Title: Sec6 (Exocyst complex component 3) in Drosophila melanogaster [Q9V8K2]

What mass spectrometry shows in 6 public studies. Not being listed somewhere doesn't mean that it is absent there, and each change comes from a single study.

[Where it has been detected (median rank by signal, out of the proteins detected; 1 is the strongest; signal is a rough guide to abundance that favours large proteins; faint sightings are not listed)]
- prepupa [#2000 of 6900 (1 study)]
- larva [#2400 of 5100 (2 studies, 2000 to 2700)]
- S2R+ cells [#2200 of 4200 (1 study)]
- head [#2800 of 5800 (2 studies, 1900 to 3700)]

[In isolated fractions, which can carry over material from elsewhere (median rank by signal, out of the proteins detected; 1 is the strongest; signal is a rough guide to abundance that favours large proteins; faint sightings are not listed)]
- S2 cells, lipid droplets [#930 of 4100 (1 study)]